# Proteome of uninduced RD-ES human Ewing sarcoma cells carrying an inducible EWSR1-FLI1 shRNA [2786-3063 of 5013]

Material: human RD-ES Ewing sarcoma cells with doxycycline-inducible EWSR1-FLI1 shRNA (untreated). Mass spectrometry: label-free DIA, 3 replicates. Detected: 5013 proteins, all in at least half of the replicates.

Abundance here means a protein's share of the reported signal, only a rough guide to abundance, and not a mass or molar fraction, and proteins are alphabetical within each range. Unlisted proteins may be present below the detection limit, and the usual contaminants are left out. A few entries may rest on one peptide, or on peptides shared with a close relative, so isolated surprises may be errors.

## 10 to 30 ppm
- AAMP, Angio-associated migratory cell protein [Q13685]
- AARS2, Alanine--tRNA ligase, mitochondrial [Q5JTZ9]
- AATF, Protein AATF [Q9NY61]
- ABCC1, Multidrug resistance-associated protein 1 [P33527]
- ACOT13, Acyl-coenzyme A thioesterase 13 [Q9NPJ3]
- ACOX1, Peroxisomal acyl-coenzyme A oxidase 1 [Q15067]
- ACSF2, Medium-chain acyl-CoA ligase ACSF2, mitochondrial [Q96CM8]
- ACSL1, Long-chain-fatty-acid--CoA ligase 1 [P33121]
- ADAM9, Disintegrin and metalloproteinase domain-containing protein 9 [Q13443]
- ADGRE5, Adhesion G protein-coupled receptor E5 [P48960]
- AHCTF1, Protein ELYS [Q8WYP5]
- AKR1C3, Aldo-keto reductase family 1 member C3 [P42330]
- ALDH1B1, Aldehyde dehydrogenase X, mitochondrial [P30837]
- ALG2, Alpha-1,3/1,6-mannosyltransferase ALG2 [Q9H553]
- ALG3, Dol-P-Man:Man(5)GlcNAc(2)-PP-Dol alpha-1,3-mannosyltransferase [Q92685]
- ARHGAP30, Rho GTPase-activating protein 30 [Q7Z6I6]
- ARK2N, Protein ARK2N [Q96B23]
- ARMC8, Armadillo repeat-containing protein 8 [Q8IUR7]
- ARPP19, cAMP-regulated phosphoprotein 19 [P56211]
- ASAP1, Arf-GAP with SH3 domain, ANK repeat and PH domain-containing protein 1 [Q9ULH1]
- ATG16L1, Autophagy-related protein 16-1 [Q676U5]
- BAIAP2, BAR/IMD domain-containing adapter protein 2 [Q9UQB8]
- BCAR1, Breast cancer anti-estrogen resistance protein 1 [P56945]
- BRD4, Bromodomain-containing protein 4 [O60885]
- BROX, BRO1 domain-containing protein BROX [Q5VW32]
- BTAF1, TATA-binding protein-associated factor 172 [O14981]
- BUD31, Protein BUD31 homolog [P41223]
- C11orf68, UPF0696 protein C11orf68 [Q9H3H3]
- C11orf98, Uncharacterized protein C11orf98 [E9PRG8]
- C9orf78, Splicing factor C9orf78 [Q9NZ63]
- CCDC88C, Protein Daple [Q9P219]
- CCN2, CCN family member 2 [P29279]
- CCND1, G1/S-specific cyclin-D1 [P24385]
- CD163L1, Scavenger receptor cysteine-rich type 1 protein M160 [Q9NR16]
- CD276, CD276 antigen [Q5ZPR3]
- CD46, Membrane cofactor protein [P15529]
- CDC34, Ubiquitin-conjugating enzyme E2 R1 [P49427]
- CDC40, Pre-mRNA-processing factor 17 [O60508]
- CDH2, Cadherin-2 [P19022]
- CDS2, Phosphatidate cytidylyltransferase 2 [O95674]
- CEP152, Centrosomal protein of 152 kDa [O94986]
- CEP170, Centrosomal protein of 170 kDa [Q5SW79]
- CEP250, Centrosome-associated protein CEP250 [Q9BV73]
- CFDP1, Craniofacial development protein 1 [Q9UEE9]
- CFH, Complement factor H [P08603]
- CHAF1A, Chromatin assembly factor 1 subunit A [Q13111]
- CHMP1A, Charged multivesicular body protein 1a [Q9HD42]
- CIP2A, Protein CIP2A [Q8TCG1]
- CLASP2, CLIP-associating protein 2 [O75122]
- CLCC1, Chloride channel CLIC-like protein 1 [Q96S66]
- CLTCL1, Clathrin heavy chain 2 [P53675]
- CMAS, N-acylneuraminate cytidylyltransferase [Q8NFW8]
- CNBP, CCHC-type zinc finger nucleic acid binding protein [P62633]
- COG4, Conserved oligomeric Golgi complex subunit 4 [Q9H9E3]
- COMMD9, COMM domain-containing protein 9 [Q9P000]
- COX6C, Cytochrome c oxidase subunit 6C [P09669]
- CTSA, Lysosomal protective protein [P10619]
- CWC25, Pre-mRNA-splicing factor CWC25 homolog [Q9NXE8]
- CYP20A1, Cytochrome P450 20A1 [Q6UW02]
- DAGLB, Diacylglycerol lipase-beta [Q8NCG7]
- DBT, Lipoamide acyltransferase component of branched-chain alpha-keto acid dehydrogenase complex, mitochondrial [P11182]
- DCAF13, DDB1- and CUL4-associated factor 13 [Q9NV06]
- DDX20, Probable ATP-dependent RNA helicase DDX20 [Q9UHI6]
- DDX52, Probable ATP-dependent RNA helicase DDX52 [Q9Y2R4]
- DERA, Deoxyribose-phosphate aldolase [Q9Y315]
- DHFR, Dihydrofolate reductase [P00374]
- DHX40, Probable ATP-dependent RNA helicase DHX40 [Q8IX18]
- DICER1, Endoribonuclease Dicer [Q9UPY3]
- DUSP3, Dual specificity protein phosphatase 3 [P51452]
- DYSF, Dysferlin [O75923]
- ECD, Protein ecdysoneless homolog [O95905]
- EDC3, Enhancer of mRNA-decapping protein 3 [Q96F86]
- ELOVL5, Very long chain fatty acid elongase 5 [Q9NYP7]
- EMILIN2, EMILIN-2 [Q9BXX0]
- ENDOG, Endonuclease G, mitochondrial [Q14249]
- EPS15, Epidermal growth factor receptor substrate 15 [P42566]
- ERC1, ELKS/Rab6-interacting/CAST family member 1 [Q8IUD2]
- ESCO1, N-acetyltransferase ESCO1 [Q5FWF5]
- EXOSC1, Exosome complex component CSL4 [Q9Y3B2]
- EYA3, Protein phosphatase EYA3 [Q99504]
- FADS2, Acyl-CoA 6-desaturase [O95864]
- FAHD1, Oxaloacetate tautomerase FAHD1, mitochondrial [Q6P587]
- FAM20B, Glycosaminoglycan xylosylkinase [O75063]
- FAS, Tumor necrosis factor receptor superfamily member 6 [P25445]
- FASTKD2, FAST kinase domain-containing protein 2, mitochondrial [Q9NYY8]
- FLAD1, FAD synthase [Q8NFF5]
- FNBP1L, Formin-binding protein 1-like [Q5T0N5]
- FXN, Frataxin, mitochondrial [Q16595]
- GALK1, Galactokinase [P51570]
- GALM, Galactose mutarotase [Q96C23]
- GCDH, Glutaryl-CoA dehydrogenase, mitochondrial [Q92947]
- GGA2, ADP-ribosylation factor-binding protein GGA2 [Q9UJY4]
- GHITM, Growth hormone-inducible transmembrane protein [Q9H3K2]
- GID8, Glucose-induced degradation protein 8 homolog [Q9NWU2]
- GINS1, DNA replication complex GINS protein PSF1 [Q14691]
- GLMN, Glomulin [Q92990]
- GMFB, Glia maturation factor beta [P60983]
- GNAI1, Guanine nucleotide-binding protein G(i) subunit alpha-1 [P63096]
- GNB4, Guanine nucleotide-binding protein subunit beta-4 [Q9HAV0]
- GOLGA3, Golgin subfamily A member 3 [Q08378]
- GPAM, Glycerol-3-phosphate acyltransferase 1, mitochondrial [Q9HCL2]
- GSTK1, Glutathione S-transferase kappa 1 [Q9Y2Q3]
- HARS2, Histidine--tRNA ligase, mitochondrial [P49590]
- HCLS1, Hematopoietic lineage cell-specific protein [P14317]
- HEXIM1, Protein HEXIM1 [O94992]
- HMCN1, Hemicentin-1 [Q96RW7]
- HOOK1, Protein Hook homolog 1 [Q9UJC3]
- HSDL1, Inactive hydroxysteroid dehydrogenase-like protein 1 [Q3SXM5]
- HSPA13, Heat shock 70 kDa protein 13 [P48723]
- HSPA6, Heat shock 70 kDa protein 6 [P17066]
- IER3IP1, Immediate early response 3-interacting protein 1 [Q9Y5U9]
- IGBP1, Immunoglobulin-binding protein 1 [P78318]
- INTS7, Integrator complex subunit 7 [Q9NVH2]
- IPO8, Importin-8 [O15397]
- IWS1, Protein IWS1 homolog [Q96ST2]
- JAK1, Tyrosine-protein kinase JAK1 [P23458]
- JAM3, Junctional adhesion molecule C [Q9BX67]
- KDM3B, Lysine-specific demethylase 3B [Q7LBC6]
- KIF14, Kinesin-like protein KIF14 [Q15058]
- KLC4, Kinesin light chain 4 [Q9NSK0]
- LDHAL6A, L-lactate dehydrogenase A-like 6A [Q6ZMR3]
- LGALS3, Galectin-3 [P17931]
- LSG1, Large subunit GTPase 1 homolog [Q9H089]
- MAGT1, Dolichyl-diphosphooligosaccharide--protein glycosyltransferase subunit MAGT1 [Q9H0U3]
- MAPK14, Mitogen-activated protein kinase 14 [Q16539]
- MEAK7, MTOR-associated protein MEAK7 [Q6P9B6]
- MIA2, Melanoma inhibitory activity protein 2 [Q96PC5]
- MON2, Protein MON2 homolog [Q7Z3U7]
- MORC3, MORC family CW-type zinc finger protein 3 [Q14149]
- MRPL14, Large ribosomal subunit protein uL14m [Q6P1L8]
- MRPL15, Large ribosomal subunit protein uL15m [Q9P015]
- MRPS16, Small ribosomal subunit protein bS16m [Q9Y3D3]
- MRPS23, Small ribosomal subunit protein mS23 [Q9Y3D9]
- MXRA7, Matrix-remodeling-associated protein 7 [P84157]
- MYL1, Myosin light chain 1/3, skeletal muscle isoform [P05976]
- MYLK, Myosin light chain kinase, smooth muscle [Q15746]
- NBAS, NBAS subunit of NRZ tethering complex [A2RRP1]
- NCAPG2, Condensin-2 complex subunit G2 [Q86XI2]
- NCBP2, Nuclear cap-binding protein subunit 2 [P52298]
- NCS1, Neuronal calcium sensor 1 [P62166]
- NDUFB8, NADH dehydrogenase [ubiquinone] 1 beta subcomplex subunit 8, mitochondrial [O95169]
- NDUFS7, NADH dehydrogenase [ubiquinone] iron-sulfur protein 7, mitochondrial [O75251]
- NEDD1, Protein NEDD1 [Q8NHV4]
- NEFM, Neurofilament medium polypeptide [P07197]
- NFKBIB, NF-kappa-B inhibitor beta [Q15653]
- NIN, Ninein [Q8N4C6]
- NPR3, Atrial natriuretic peptide receptor 3 [P17342]
- NQO2, Ribosyldihydronicotinamide dehydrogenase [quinone] [P16083]
- NUBP2, Cytosolic Fe-S cluster assembly factor NUBP2 [Q9Y5Y2]
- NUDT2, Bis(5'-nucleosyl)-tetraphosphatase [asymmetrical] [P50583]
- OGFOD1, Prolyl 3-hydroxylase OGFOD1 [Q8N543]
- OXR1, Oxidation resistance protein 1 [Q8N573]
- PAK4, Serine/threonine-protein kinase PAK 4 [O96013]
- PALS2, Protein PALS2 [Q9NZW5]
- PARP14, Protein mono-ADP-ribosyltransferase PARP14 [Q460N5]
- PAWR, PRKC apoptosis WT1 regulator protein [Q96IZ0]
- PCBD1, Pterin-4-alpha-carbinolamine dehydratase [P61457]
- PCDH7, Protocadherin-7 [O60245]
- PCID2, PCI domain-containing protein 2 [Q5JVF3]
- PDIA5, Protein disulfide-isomerase A5 [Q14554]
- PEA15, Astrocytic phosphoprotein PEA-15 [Q15121]
- PECAM1, Platelet endothelial cell adhesion molecule [P16284]
- PEG10, Retrotransposon-derived protein PEG10 [Q86TG7]
- PEG3, Paternally-expressed gene 3 protein [Q9GZU2]
- PFDN2, Prefoldin subunit 2 [Q9UHV9]
- PFDN5, Prefoldin subunit 5 [Q99471]
- PHF14, PHD finger protein 14 [O94880]
- PHIP, PH-interacting protein [Q8WWQ0]
- PHLDB1, Pleckstrin homology-like domain family B member 1 [Q86UU1]
- PI4K2A, Phosphatidylinositol 4-kinase type 2-alpha [Q9BTU6]
- PIGU, GPI-anchor transamidase component PIGU [Q9H490]
- PIK3C2A, Phosphatidylinositol 4-phosphate 3-kinase C2 domain-containing subunit alpha [O00443]
- PIK3R4, Phosphoinositide 3-kinase regulatory subunit 4 [Q99570]
- PIWIL1, Piwi-like protein 1 [Q96J94]
- PML, Protein PML [P29590]
- PPFIA1, Liprin-alpha-1 [Q13136]
- PPIL3, Peptidyl-prolyl cis-trans isomerase-like 3 [Q9H2H8]
- PPP2CA, Serine/threonine-protein phosphatase 2A catalytic subunit alpha isoform [P67775]
- PRAF2, PRA1 family protein 2 [O60831]
- PRC1, Protein regulator of cytokinesis 1 [O43663]
- PRCP, Lysosomal Pro-X carboxypeptidase [P42785]
- PRIM1, DNA primase small subunit [P49642]
- PRKCI, Protein kinase C iota type [P41743]
- PRNP, Major prion protein [P04156]
- PRPSAP1, Phosphoribosyl pyrophosphate synthase-associated protein 1 [Q14558]
- QRICH1, Transcriptional regulator QRICH1 [Q2TAL8]
- QSOX1, Sulfhydryl oxidase 1 [O00391]
- QTRT2, Queuine tRNA-ribosyltransferase accessory subunit 2 [Q9H974]
- RAB11B, Ras-related protein Rab-11B [Q15907]
- RANBP9, Ran-binding protein 9 [Q96S59]
- RBM12B, RNA-binding protein 12B [Q8IXT5]
- RBM19, Probable RNA-binding protein 19 [Q9Y4C8]
- RBM34, RNA-binding protein 34 [P42696]
- RCL1, RNA 3'-terminal phosphate cyclase-like protein [Q9Y2P8]
- RER1, Protein RER1 [O15258]
- RFTN1, Raftlin [Q14699]
- RIOK1, Serine/threonine-protein kinase RIO1 [Q9BRS2]
- RPP38, Ribonuclease P protein subunit p38 [P78345]
- RPS19BP1, Active regulator of SIRT1 [Q86WX3]
- RPS6KB1, Ribosomal protein S6 kinase beta-1 [P23443]
- RSF1, Remodeling and spacing factor 1 [Q96T23]
- RUFY1, RUN and FYVE domain-containing protein 1 [Q96T51]
- S100A10, Protein S100-A10 [P60903]
- SARS2, Serine--tRNA ligase, mitochondrial [Q9NP81]
- SCAMP2, Secretory carrier-associated membrane protein 2 [O15127]
- SIGMAR1, Sigma non-opioid intracellular receptor 1 [Q99720]
- SLC25A12, Electrogenic aspartate/glutamate antiporter SLC25A12, mitochondrial [O75746]
- SLC2A1, Solute carrier family 2, facilitated glucose transporter member 1 [P11166]
- SLC30A1, Proton-coupled zinc antiporter SLC30A1 [Q9Y6M5]
- SLC30A7, Zinc transporter 7 [Q8NEW0]
- SLX9, Ribosome biogenesis protein SLX9 homolog [Q9NSI2]
- SMG8, Nonsense-mediated mRNA decay factor SMG8 [Q8ND04]
- SMTN, Smoothelin [P53814]
- SNX12, Sorting nexin-12 [Q9UMY4]
- SNX27, Sorting nexin-27 [Q96L92]
- SPATA16, Spermatogenesis-associated protein 16 [Q9BXB7]
- SPATS2L, SPATS2-like protein [Q9NUQ6]
- SPR, Sepiapterin reductase [P35270]
- SRP19, Signal recognition particle 19 kDa protein [P09132]
- SRPK2, SRSF protein kinase 2 [P78362]
- STAG2, Cohesin subunit SA-2 [Q8N3U4]
- STAMBP, STAM-binding protein [O95630]
- STAMBPL1, AMSH-like protease [Q96FJ0]
- STK11IP, Serine/threonine-protein kinase 11-interacting protein [Q8N1F8]
- STK39, STE20/SPS1-related proline-alanine-rich protein kinase [Q9UEW8]
- STUB1, E3 ubiquitin-protein ligase CHIP [Q9UNE7]
- STX6, Syntaxin-6 [O43752]
- SURF6, Surfeit locus protein 6 [O75683]
- SWAP70, Switch-associated protein 70 [Q9UH65]
- TAF1A, TATA box-binding protein-associated factor RNA polymerase I subunit A [Q15573]
- TAF5, Transcription initiation factor TFIID subunit 5 [Q15542]
- TBC1D5, TBC1 domain family member 5 [Q92609]
- TBCC, Tubulin-specific chaperone C [Q15814]
- TBK1, Serine/threonine-protein kinase TBK1 [Q9UHD2]
- TERF2IP, Telomeric repeat-binding factor 2-interacting protein 1 [Q9NYB0]
- THEM6, Protein THEM6 [Q8WUY1]
- THNSL1, Threonine synthase-like 1 [Q8IYQ7]
- TIGAR, Fructose-2,6-bisphosphatase TIGAR [Q9NQ88]
- TKFC, Triokinase/FMN cyclase [Q3LXA3]
- TLE3, Transducin-like enhancer protein 3 [Q04726]
- TLN2, Talin-2 [Q9Y4G6]
- TMED4, Transmembrane emp24 domain-containing protein 4 [Q7Z7H5]
- TMEM126A, Transmembrane protein 126A [Q9H061]
- TMEM205, Transmembrane protein 205 [Q6UW68]
- TMEM214, Transmembrane protein 214 [Q6NUQ4]
- TMEM30A, Cell cycle control protein 50A [Q9NV96]
- TOR1A, Torsin-1A [O14656]
- TP53, Cellular tumor antigen p53 [P04637]
- TRAF2, TNF receptor-associated factor 2 [Q12933]
- TRIM33, E3 ubiquitin-protein ligase TRIM33 [Q9UPN9]
- TRIM56, E3 ubiquitin-protein ligase TRIM56 [Q9BRZ2]
- TRMT1, tRNA (guanine(26)-N(2))-dimethyltransferase [Q9NXH9]
- TST, Thiosulfate sulfurtransferase [Q16762]
- TUBB4A, Tubulin beta-4A chain [P04350]
- TXNDC12, Thioredoxin domain-containing protein 12 [O95881]
- UBAP2, Ubiquitin-associated protein 2 [Q5T6F2]
- UBE2C, Ubiquitin-conjugating enzyme E2 C [O00762]
- UBE2T, Ubiquitin-conjugating enzyme E2 T [Q9NPD8]
- UBR5, E3 ubiquitin-protein ligase UBR5 [O95071]
- UCK2, Uridine-cytidine kinase 2 [Q9BZX2]
- UFC1, Ubiquitin-fold modifier-conjugating enzyme 1 [Q9Y3C8]
- UIMC1, BRCA1-A complex subunit RAP80 [Q96RL1]
- UQCRQ, Cytochrome b-c1 complex subunit 8 [O14949]
- UTP6, U3 small nucleolar RNA-associated protein 6 homolog [Q9NYH9]
- VASN, Vasorin [Q6EMK4]
- VPS26B, Vacuolar protein sorting-associated protein 26B [Q4G0F5]
- VPS45, Vacuolar protein sorting-associated protein 45 [Q9NRW7]
- WDR33, pre-mRNA 3' end processing protein WDR33 [Q9C0J8]
- WDR45, WD repeat domain phosphoinositide-interacting protein 4 [Q9Y484]
- WDR46, WD repeat-containing protein 46 [O15213]
- XRCC4, DNA repair protein XRCC4 [Q13426]
- YPEL5, Protein yippee-like 5 [P62699]
- YTHDC1, YTH domain-containing protein 1 [Q96MU7]
- YTHDC2, 3'-5' RNA helicase YTHDC2 [Q9H6S0]
- YTHDF3, YTH domain-containing family protein 3 [Q7Z739]
- ZBTB11, Zinc finger and BTB domain-containing protein 11 [O95625]
- ZCCHC3, Zinc finger CCHC domain-containing protein 3 [Q9NUD5]
- ZNF280C, Zinc finger protein 280C [Q8ND82]